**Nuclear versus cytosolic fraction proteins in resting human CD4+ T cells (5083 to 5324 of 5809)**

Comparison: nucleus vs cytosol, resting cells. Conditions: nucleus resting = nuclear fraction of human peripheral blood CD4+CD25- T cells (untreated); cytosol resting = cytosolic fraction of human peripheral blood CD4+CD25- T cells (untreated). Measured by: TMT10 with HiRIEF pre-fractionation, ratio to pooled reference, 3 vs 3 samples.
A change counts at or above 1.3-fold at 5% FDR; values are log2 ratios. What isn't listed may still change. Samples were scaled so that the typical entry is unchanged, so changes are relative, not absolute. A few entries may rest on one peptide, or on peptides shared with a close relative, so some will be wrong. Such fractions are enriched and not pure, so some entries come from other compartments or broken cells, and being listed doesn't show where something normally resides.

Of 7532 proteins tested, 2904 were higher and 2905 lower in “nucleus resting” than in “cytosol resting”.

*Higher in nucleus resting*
• GBA2, Non-lysosomal glucosylceramidase [Q9HCG7] [+0.7, 3/3 agree]
• NADK2, NAD kinase 2, mitochondrial [Q4G0N4] [+0.7, 3/3 agree]
• HSD17B4, hydroxysteroid 17-beta dehydrogenase 4 [ENSP00000256216.6] [+0.7, 3/3 agree]
• NDUFS3, NADH dehydrogenase [ubiquinone] iron-sulfur protein 3, mitochondrial [O75489] [+0.7, 3/3 agree]
• ODR4, Protein odr-4 homolog [Q5SWX8] [+0.7, 3/3 agree]
• PIGT, GPI-anchor transamidase component PIGT [Q969N2] [+0.7, 3/3 agree]
• MTFR1L, Mitochondrial fission regulator 1-like [Q9H019] [+0.7, 3/3 agree]
• ARC, Activity-regulated cytoskeleton-associated protein [Q7LC44] [+0.7, 2/2 agree]
• CLPTM1L, Lipid scramblase CLPTM1L [Q96KA5] [+0.7, 3/3 agree]
• CD47, Leukocyte surface antigen CD47 [Q08722] [+0.7, 3/3 agree]
• ATP5MG, ATP synthase F(0) complex subunit g, mitochondrial [O75964] [+0.7, 3/3 agree]
• SERPINA4, Kallistatin [P29622] [+0.7, 3/3 agree]
• HLA-E, HLA class I histocompatibility antigen, alpha chain E [P13747] [+0.7, 3/3 agree]
• PMPCA, Mitochondrial-processing peptidase subunit alpha [Q10713] [+0.7, 3/3 agree]
• EMB, Embigin [Q6PCB8] [+0.7, 3/3 agree]
• SLC1A4, Neutral amino acid transporter A [P43007] [+0.7, 3/3 agree]
• TMEM134, transmembrane protein 134 [ENSP00000440630.1] [+0.7, 3/3 agree]
• ENSP00000488802.1 [+0.7, 3/3 agree]
• ACSL5, acyl-CoA synthetase long-chain family member 5 [ENSP00000346223.4] [+0.7, 3/3 agree]
• SACM1L, Phosphatidylinositol-3-phosphatase SAC1 [Q9NTJ5] [+0.7, 3/3 agree]
• PCCA, Propionyl-CoA carboxylase alpha chain, mitochondrial [P05165] [+0.7, 3/3 agree]
• KLRB1, Killer cell lectin-like receptor subfamily B member 1 [Q12918] [+0.7, 3/3 agree]
• ABCB1, ATP-dependent translocase ABCB1 [P08183] [+0.7, 3/3 agree]
• TM9SF4, transmembrane 9 superfamily member 4 [ENSP00000217315.5] [+0.7, 3/3 agree]
• LYN, Tyrosine-protein kinase Lyn [P07948] [+0.7, 3/3 agree]
• MAN2A2, Alpha-mannosidase 2x [P49641] [+0.7, 3/3 agree]
• ATP2B4, Plasma membrane calcium-transporting ATPase 4 [P23634] [+0.7, 3/3 agree]
• CD5, T-cell surface glycoprotein CD5 [P06127] [+0.7, 3/3 agree]
• PTPN1, Tyrosine-protein phosphatase non-receptor type 1 [P18031] [+0.7, 3/3 agree]
• RAB2B, RAB2B, member RAS oncogene family [ENSP00000484914.1] [+0.7, 3/3 agree]
• MRPL4, mitochondrial ribosomal protein L4 [ENSP00000468569.1] [+0.7, 3/3 agree]
• ICAM3, Intercellular adhesion molecule 3 [P32942] [+0.7, 3/3 agree]
• SLC25A20, Mitochondrial carnitine/acylcarnitine carrier protein [O43772] [+0.7, 3/3 agree]
• RFC5, Replication factor C subunit 5 [P40937] [+0.7, 3/3 agree]
• SVIP, Small VCP/p97-interacting protein [Q8NHG7] [+0.7, 3/3 agree]
• RETSAT, All-trans-retinol 13,14-reductase [Q6NUM9] [+0.7, 3/3 agree]
• AGGF1, Angiogenic factor with G patch and FHA domains 1 [Q8N302] [+0.7, 3/3 agree]
• ATP2C1, Calcium-transporting ATPase type 2C member 1 [P98194] [+0.7, 3/3 agree]
• C15orf61, Uncharacterized protein C15orf61 [A6NNL5] [+0.7, 3/3 agree]
• AUH, Methylglutaconyl-CoA hydratase, mitochondrial [Q13825] [+0.7, 3/3 agree]
• STX8, Syntaxin-8 [Q9UNK0] [+0.7, 3/3 agree]
• NDUFAF3, NADH dehydrogenase [ubiquinone] 1 alpha subcomplex assembly factor 3 [Q9BU61] [+0.7, 3/3 agree]
• ECHDC2, Enoyl-CoA hydratase domain-containing protein 2, mitochondrial [Q86YB7] [+0.7, 3/3 agree]
• OCIAD1, OCIA domain-containing protein 1 [Q9NX40] [+0.7, 3/3 agree]
• HSCB, Iron-sulfur cluster co-chaperone protein HscB [Q8IWL3] [+0.7, 3/3 agree]
• OSGEPL1, tRNA N6-adenosine threonylcarbamoyltransferase, mitochondrial [Q9H4B0] [+0.7, 3/3 agree]
• SLIRP, SRA stem-loop-interacting RNA-binding protein, mitochondrial [Q9GZT3] [+0.7, 3/3 agree]
• COX19, Cytochrome c oxidase assembly protein COX19 [Q49B96] [+0.7, 3/3 agree]
• BSG, Basigin [P35613] [+0.7, 3/3 agree]
• PDHA1, Pyruvate dehydrogenase E1 component subunit alpha, somatic form, mitochondrial [P08559] [+0.7, 3/3 agree]
• PLD2, Phospholipase D2 [O14939] [+0.7, 3/3 agree]
• MSI2, RNA-binding protein Musashi homolog 2 [Q96DH6] [+0.7, 3/3 agree]
• ATP11A, ATPase phospholipid transporting 11A [ENSP00000396374.1] [+0.7, 3/3 agree]
• RINT1, RAD50-interacting protein 1 [Q6NUQ1] [+0.7, 3/3 agree]
• TTC7A, Tetratricopeptide repeat protein 7A [Q9ULT0] [+0.7, 3/3 agree]
• NBAS, NBAS subunit of NRZ tethering complex [A2RRP1] [+0.7, 3/3 agree]
• PGRMC2, Membrane-associated progesterone receptor component 2 [O15173] [+0.7, 3/3 agree]
• ANAPC10, Anaphase-promoting complex subunit 10 [Q9UM13] [+0.7, 3/3 agree]
• ANAPC5, anaphase promoting complex subunit 5 [ENSP00000439875.1] [+0.7, 3/3 agree]
• FAF2, FAS-associated factor 2 [Q96CS3] [+0.7, 3/3 agree]
• COX5B, Cytochrome c oxidase subunit 5B, mitochondrial [P10606] [+0.7, 3/3 agree]
• S1PR4, Sphingosine 1-phosphate receptor 4 [O95977] [+0.7, 3/3 agree]
• MRPL33, Large ribosomal subunit protein bL33m [O75394] [+0.7, 3/3 agree]
• BNIP1, Vesicle transport protein SEC20 [Q12981] [+0.7, 3/3 agree]
• SLC2A3, Solute carrier family 2, facilitated glucose transporter member 3 [P11169] [+0.7, 3/3 agree]
• CD99, CD99 antigen [P14209] [+0.7, 3/3 agree]
• SDR39U1, Epimerase family protein SDR39U1 [Q9NRG7] [+0.7, 3/3 agree]
• DBT, Lipoamide acyltransferase component of branched-chain alpha-keto acid dehydrogenase complex, mitochondrial [P11182] [+0.7, 3/3 agree]
• GOLGB1, Golgin subfamily B member 1 [Q14789] [+0.7, 3/3 agree]
• CYBC1, Cytochrome b-245 chaperone 1 [Q9BQA9] [+0.7, 3/3 agree]
• PLXNC1, Plexin-C1 [O60486] [+0.7, 3/3 agree]
• TNF, Tumor necrosis factor [P01375] [+0.7, 3/3 agree]
• NOTCH2, Neurogenic locus notch homolog protein 2 [Q04721] [+0.7, 3/3 agree]
• MRPL38, Large ribosomal subunit protein mL38 [Q96DV4] [+0.7, 3/3 agree]
• SPNS1, Protein spinster homolog 1 [Q9H2V7] [+0.7, 3/3 agree]
• TMX3, Protein disulfide-isomerase TMX3 [Q96JJ7] [+0.7, 3/3 agree]
• GLS, Glutaminase kidney isoform, mitochondrial [O94925] [+0.7, 3/3 agree]
• STOM, Stomatin [P27105] [+0.7, 3/3 agree]
• DNAJC19, Mitochondrial import inner membrane translocase subunit TIM14 [Q96DA6] [+0.7, 3/3 agree]
• MAVS, Mitochondrial antiviral-signaling protein [Q7Z434] [+0.7, 3/3 agree]
• POGLUT1, Protein O-glucosyltransferase 1 [Q8NBL1] [+0.7, 3/3 agree]
• NDUFA13, NADH dehydrogenase [ubiquinone] 1 alpha subcomplex subunit 13 [Q9P0J0] [+0.7, 3/3 agree]
• CHPT1, Cholinephosphotransferase 1 [Q8WUD6] [+0.7, 3/3 agree]
• RECK, Reversion-inducing cysteine-rich protein with Kazal motifs [O95980] [+0.7, 3/3 agree]
• MRPL13, Large ribosomal subunit protein uL13m [Q9BYD1] [+0.7, 3/3 agree]
• NDUFA8, NADH dehydrogenase [ubiquinone] 1 alpha subcomplex subunit 8 [P51970] [+0.7, 3/3 agree]
• CDC16, Cell division cycle protein 16 homolog [Q13042] [+0.7, 3/3 agree]
• CYC1, Cytochrome c1, heme protein, mitochondrial [P08574] [+0.7, 3/3 agree]
• GPKOW, G-patch domain and KOW motifs-containing protein [Q92917] [+0.7, 3/3 agree]
• CPT1A, Carnitine O-palmitoyltransferase 1, liver isoform [P50416] [+0.7, 3/3 agree]
• SETD1B, SET domain containing 1B [ENSP00000267197.6] [+0.7, 3/3 agree]
• AGPS, Alkyldihydroxyacetonephosphate synthase, peroxisomal [O00116] [+0.7, 3/3 agree]
• FAM177A1, family with sequence similarity 177 member A1 [ENSP00000452223.1] [+0.7, 3/3 agree]
• PDPR, Pyruvate dehydrogenase phosphatase regulatory subunit, mitochondrial [Q8NCN5] [+0.7, 3/3 agree]
• TMEM63A, Mechanosensitive cation channel TMEM63A [O94886] [+0.7, 3/3 agree]
• LGALS9, Galectin-9 [O00182] [+0.7, 3/3 agree]
• RBIS, Ribosomal biogenesis factor [Q8N0T1] [+0.7, 3/3 agree]
• GMEB2, glucocorticoid modulatory element binding protein 2 [ENSP00000359086.1] [+0.7, 3/3 agree]
• STN1, CST complex subunit STN1 [Q9H668] [+0.7, 3/3 agree]
• SLC25A35, Solute carrier family 25 member 35 [Q3KQZ1] [+0.7, 3/3 agree]
• NR1H2, nuclear receptor subfamily 1 group H member 2 [ENSP00000472526.1] [+0.7, 3/3 agree]
• P3H1, Prolyl 3-hydroxylase 1 [Q32P28] [+0.7, 3/3 agree]
• MAN1C1, Mannosyl-oligosaccharide 1,2-alpha-mannosidase IC [Q9NR34] [+0.7, 3/3 agree]
• IL7R, Interleukin-7 receptor subunit alpha [P16871] [+0.7, 3/3 agree]
• TMED4, Transmembrane emp24 domain-containing protein 4 [Q7Z7H5] [+0.7, 3/3 agree]
• BPHL, Serine hydrolase BPHL [Q86WA6] [+0.7, 3/3 agree]
• PRPF40B, pre-mRNA processing factor 40 homolog B [ENSP00000448073.2] [+0.7, 3/3 agree]
• ANAPC1, Anaphase-promoting complex subunit 1 [Q9H1A4] [+0.7, 3/3 agree]
• STOML2, Stomatin-like protein 2, mitochondrial [Q9UJZ1] [+0.7, 3/3 agree]
• KCNA3, Potassium voltage-gated channel subfamily A member 3 [P22001] [+0.7, 3/3 agree]
• PAPOLG, Poly(A) polymerase gamma [Q9BWT3] [+0.7, 3/3 agree]
• POLB, DNA polymerase beta [P06746] [+0.7, 3/3 agree]
• TMED7, Transmembrane emp24 domain-containing protein 7 [Q9Y3B3] [+0.7, 3/3 agree]
• ABCD1, ATP-binding cassette sub-family D member 1 [P33897] [+0.7, 3/3 agree]
• TMEM9B, Transmembrane protein 9B [Q9NQ34] [+0.7, 3/3 agree]
• PITRM1, Presequence protease, mitochondrial [Q5JRX3] [+0.7, 3/3 agree]
• HTATIP2, Protein HTATIP2 [Q9BUP3] [+0.7, 3/3 agree]
• RAB27A, Ras-related protein Rab-27A [P51159] [+0.7, 3/3 agree]
• GALNT7, N-acetylgalactosaminyltransferase 7 [Q86SF2] [+0.7, 3/3 agree]
• ITGA6, integrin subunit alpha 6 [ENSP00000264107.7] [+0.7, 3/3 agree]
• LMBRD2, G-protein coupled receptor-associated protein LMBRD2 [Q68DH5] [+0.7, 3/3 agree]

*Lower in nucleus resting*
• LIAT1, Protein LIAT1 [Q6ZQX7] [-0.9, 3/3 agree]
• RPP21, Ribonuclease P protein subunit p21 [Q9H633] [-0.9, 2/2 agree]
• TTC5, Tetratricopeptide repeat protein 5 [Q8N0Z6] [-0.9, 3/3 agree]
• MID2, Probable E3 ubiquitin-protein ligase MID2 [Q9UJV3] [-0.9, 3/3 agree]
• DTWD2, tRNA-uridine aminocarboxypropyltransferase 2 [Q8NBA8] [-0.9, 2/2 agree]
• GMPPA, Mannose-1-phosphate guanylyltransferase regulatory subunit alpha [Q96IJ6] [-0.9, 3/3 agree]
• ZNHIT3, Zinc finger HIT domain-containing protein 3 [Q15649] [-0.9, 3/3 agree]
• EIF1B, Eukaryotic translation initiation factor 1b [O60739] [-0.9, 3/3 agree]
• IMPDH1, Inosine-5'-monophosphate dehydrogenase 1 [P20839] [-0.9, 3/3 agree]
• GABARAPL2, Gamma-aminobutyric acid receptor-associated protein-like 2 [P60520] [-0.9, 3/3 agree]
• UBL7, Ubiquitin-like protein 7 [Q96S82] [-0.9, 3/3 agree]
• PFKFB3, 6-phosphofructo-2-kinase/fructose-2,6-biphosphatase 3 [ENSP00000432356.1] [-0.9, 3/3 agree]
• FPGS, Folylpolyglutamate synthase, mitochondrial [Q05932] [-0.9, 3/3 agree]
• ELMO2, engulfment and cell motility 2 [ENSP00000326172.4] [-0.9, 3/3 agree]
• TLE4, Transducin-like enhancer protein 4 [Q04727] [-0.9, 3/3 agree]
• ZNF428, Zinc finger protein 428 [Q96B54] [-0.9, 3/3 agree]
• RAP1GAP2, Rap1 GTPase-activating protein 2 [Q684P5] [-0.9, 3/3 agree]
• RNF181, E3 ubiquitin-protein ligase RNF181 [Q9P0P0] [-0.9, 2/2 agree]
• COG1, Conserved oligomeric Golgi complex subunit 1 [Q8WTW3] [-0.9, 3/3 agree]
• TRIM26, Tripartite motif-containing protein 26 [Q12899] [-0.9, 3/3 agree]
• GABARAP, GABA type A receptor-associated protein [ENSP00000458476.1] [-0.9, 3/3 agree]
• PAIP2B, Polyadenylate-binding protein-interacting protein 2B [Q9ULR5] [-0.9, 3/3 agree]
• SNX4, Sorting nexin-4 [O95219] [-0.9, 3/3 agree]
• TNRC6B, Trinucleotide repeat-containing gene 6B protein [Q9UPQ9] [-0.9, 3/3 agree]
• AASDH, Beta-alanine-activating enzyme [Q4L235] [-0.9, 2/2 agree]
• RPUSD2, Pseudouridylate synthase RPUSD2 [Q8IZ73] [-0.9, 3/3 agree]
• TPP1, Tripeptidyl-peptidase 1 [O14773] [-0.9, 3/3 agree]
• AKAP10, A-kinase anchoring protein 10 [ENSP00000378907.3] [-0.9, 3/3 agree]
• PYGO2, Pygopus homolog 2 [Q9BRQ0] [-0.9, 3/3 agree]
• NTPCR, Cancer-related nucleoside-triphosphatase [Q9BSD7] [-0.9, 3/3 agree]
• DCAF16, DDB1- and CUL4-associated factor 16 [Q9NXF7] [-0.9, 3/3 agree]
• HECA, Headcase protein homolog [Q9UBI9] [-0.9, 3/3 agree]
• TAOK3, Serine/threonine-protein kinase TAO3 [Q9H2K8] [-0.9, 3/3 agree]
• OSBP, Oxysterol-binding protein 1 [P22059] [-0.9, 3/3 agree]
• IDUA, Alpha-L-iduronidase [P35475] [-0.9, 3/3 agree]
• MYO5A, myosin VA [ENSP00000348693.6] [-0.9, 3/3 agree]
• ISG15, ISG15 ubiquitin-like modifier [ENSP00000368699.4] [-0.9, 3/3 agree]
• CTSA, Lysosomal protective protein [P10619] [-0.9, 3/3 agree]
• TFCP2, Alpha-globin transcription factor CP2 [Q12800] [-0.9, 3/3 agree]
• MICAL3, [F-actin]-monooxygenase MICAL3 [Q7RTP6] [-0.9, 3/3 agree]
• KIAA1671 [ENSP00000490544.1] [-0.9, 2/2 agree]
• PM20D2, Xaa-Arg dipeptidase [Q8IYS1] [-0.9, 3/3 agree]
• GGH, Gamma-glutamyl hydrolase [Q92820] [-0.9, 3/3 agree]
• EHBP1L1, EH domain-binding protein 1-like protein 1 [Q8N3D4] [-0.9, 3/3 agree]
• ZC3H12D, Probable ribonuclease ZC3H12D [A2A288] [-0.9, 3/3 agree]
• LARP4B, La-related protein 4B [Q92615] [-0.9, 3/3 agree]
• PPP2R1A, Serine/threonine-protein phosphatase 2A 65 kDa regulatory subunit A alpha isoform [P30153] [-0.9, 3/3 agree]
• NTAQ1, Protein N-terminal glutamine amidohydrolase [Q96HA8] [-0.9, 2/2 agree]
• ARPC1A, Actin-related protein 2/3 complex subunit 1A [Q92747] [-0.9, 3/3 agree]
• SNX12, Sorting nexin-12 [Q9UMY4] [-0.9, 3/3 agree]
• FKBP5, Peptidyl-prolyl cis-trans isomerase FKBP5 [Q13451] [-0.9, 3/3 agree]
• YBX1, Y-box-binding protein 1 [P67809] [-0.9, 3/3 agree]
• SSBP3, Single-stranded DNA-binding protein 3 [Q9BWW4] [-0.9, 3/3 agree]
• AMDHD2, N-acetylglucosamine-6-phosphate deacetylase [Q9Y303] [-0.9, 3/3 agree]
• DENND4A, C-myc promoter-binding protein [Q7Z401] [-0.9, 3/3 agree]
• ELAC2, Zinc phosphodiesterase ELAC protein 2 [Q9BQ52] [-0.9, 3/3 agree]
• MID1IP1, Mid1-interacting protein 1 [Q9NPA3] [-0.9, 2/2 agree]
• C5orf45, chromosome 5 open reading frame 45 [ENSP00000428460.1] [-0.9, 2/2 agree]
• USP10, Ubiquitin carboxyl-terminal hydrolase 10 [Q14694] [-0.9, 3/3 agree]
• MSH6, DNA mismatch repair protein Msh6 [P52701] [-0.9, 3/3 agree]
• GOLGA3, Golgin subfamily A member 3 [Q08378] [-0.9, 3/3 agree]
• PDCD2, programmed cell death 2 [ENSP00000439914.1] [-0.9, 3/3 agree]
• SSU72, RNA polymerase II subunit A C-terminal domain phosphatase SSU72 [Q9NP77] [-0.9, 3/3 agree]
• UCKL1, Uridine-cytidine kinase-like 1 [Q9NWZ5] [-0.9, 3/3 agree]
• PPP1R12A, Protein phosphatase 1 regulatory subunit 12A [O14974] [-0.9, 3/3 agree]
• ANKIB1, Ankyrin repeat and IBR domain-containing protein 1 [Q9P2G1] [-0.9, 3/3 agree]
• RPL35, Large ribosomal subunit protein uL29 [P42766] [-0.9, 3/3 agree]
• COG6, Conserved oligomeric Golgi complex subunit 6 [Q9Y2V7] [-0.9, 3/3 agree]
• HLCS, Biotin--protein ligase [P50747] [-0.9, 3/3 agree]
• EIF4EBP1, Eukaryotic translation initiation factor 4E-binding protein 1 [Q13541] [-0.9, 3/3 agree]
• FLNC, Filamin-C [Q14315] [-0.9, 3/3 agree]
• GALC, Galactocerebrosidase [P54803] [-0.8, 3/3 agree]
• CTBP1, C-terminal-binding protein 1 [Q13363] [-0.8, 3/3 agree]
• ABCF1, ATP-binding cassette sub-family F member 1 [Q8NE71] [-0.8, 3/3 agree]
• STXBP2, Syntaxin-binding protein 2 [Q15833] [-0.8, 3/3 agree]
• AGO2, Protein argonaute-2 [Q9UKV8] [-0.8, 3/3 agree]
• DNAJA1, DnaJ homolog subfamily A member 1 [P31689] [-0.8, 3/3 agree]
• UCK1, Uridine-cytidine kinase 1 [Q9HA47] [-0.8, 3/3 agree]
• GSDMA, Gasdermin-A [Q96QA5] [-0.8, 3/3 agree]
• SNX29, Sorting nexin-29 [Q8TEQ0] [-0.8, 3/3 agree]
• ARSB, Arylsulfatase B [P15848] [-0.8, 2/2 agree]
• RPL13A, Large ribosomal subunit protein uL13 [P40429] [-0.8, 3/3 agree]
• TRANK1, tetratricopeptide repeat and ankyrin repeat containing 1 [ENSP00000485569.1] [-0.8, 2/2 agree]
• ACTBL2, Beta-actin-like protein 2 [Q562R1] [-0.8, 3/3 agree]
• FLYWCH2, FLYWCH family member 2 [Q96CP2] [-0.8, 3/3 agree]
• RPL7A, Large ribosomal subunit protein eL8 [P62424] [-0.8, 3/3 agree]
• EIF1AD, eukaryotic translation initiation factor 1A domain containing [ENSP00000433320.1] [-0.8, 3/3 agree]
• SH2D3C, SH2 domain-containing protein 3C [Q8N5H7] [-0.8, 3/3 agree]
• RIT1, GTP-binding protein Rit1 [Q92963] [-0.8, 3/3 agree]
• PRRC2C, Protein PRRC2C [Q9Y520] [-0.8, 3/3 agree]
• NLE1, Notchless protein homolog 1 [Q9NVX2] [-0.8, 3/3 agree]
• HSPA1B, Heat shock 70 kDa protein 1B [P0DMV9] [-0.8, 3/3 agree]
• CDC42BPG, Serine/threonine-protein kinase MRCK gamma [Q6DT37] [-0.8, 2/2 agree]
• TNKS, tankyrase [ENSP00000429890.1] [-0.8, 2/2 agree]
• DVL3, Segment polarity protein dishevelled homolog DVL-3 [Q92997] [-0.8, 2/2 agree]
• NEK4, Serine/threonine-protein kinase Nek4 [P51957] [-0.8, 3/3 agree]
• SIRT1, NAD-dependent protein deacetylase sirtuin-1 [Q96EB6] [-0.8, 3/3 agree]
• THUMPD2, THUMP domain containing 2 [ENSP00000426202.2] [-0.8, 2/2 agree]
• NRBF2, Nuclear receptor-binding factor 2 [Q96F24] [-0.8, 3/3 agree]
• NCF1, Neutrophil cytosol factor 1 [P14598] [-0.8, 2/2 agree]
• PUS3, pseudouridylate synthase 3 [ENSP00000432272.1] [-0.8, 3/3 agree]
• FAM117A, Protein FAM117A [Q9C073] [-0.8, 3/3 agree]
• ATG14, Beclin 1-associated autophagy-related key regulator [Q6ZNE5] [-0.8, 3/3 agree]
• CLINT1, Clathrin interactor 1 [Q14677] [-0.8, 3/3 agree]
• DHX58, ATP-dependent RNA helicase DHX58 [Q96C10] [-0.8, 2/2 agree]
• WDR73, Integrator complex assembly factor WDR73 [Q6P4I2] [-0.8, 3/3 agree]
• GKAP1, G kinase-anchoring protein 1 [Q5VSY0] [-0.8, 3/3 agree]
• TP53BP2, Apoptosis-stimulating of p53 protein 2 [Q13625] [-0.8, 3/3 agree]
• RUFY1, RUN and FYVE domain-containing protein 1 [Q96T51] [-0.8, 3/3 agree]
• ARFGAP1, ADP-ribosylation factor GTPase-activating protein 1 [Q8N6T3] [-0.8, 3/3 agree]
• ZC3HAV1, zinc finger CCCH-type containing, antiviral 1 [ENSP00000418385.1] [-0.8, 2/2 agree]
• CRYZ, Quinone oxidoreductase [Q08257] [-0.8, 3/3 agree]
• SWI5, SWI5 homologous recombination repair protein [ENSP00000411469.2] [-0.8, 3/3 agree]
• DCAF15, DDB1- and CUL4-associated factor 15 [Q66K64] [-0.8, 2/2 agree]
• HSPA8, Heat shock cognate 71 kDa protein [P11142] [-0.8, 3/3 agree]
• RNGTT, mRNA-capping enzyme [O60942] [-0.8, 3/3 agree]
• SMG7, Nonsense-mediated mRNA decay factor SMG7 [Q92540] [-0.8, 3/3 agree]
• RHOG, Rho-related GTP-binding protein RhoG [P84095] [-0.8, 3/3 agree]
• POLE3, DNA polymerase epsilon subunit 3 [Q9NRF9] [-0.8, 3/3 agree]
• TBC1D10C, Carabin [Q8IV04] [-0.8, 3/3 agree]
• SH3GLB1, Endophilin-B1 [Q9Y371] [-0.8, 3/3 agree]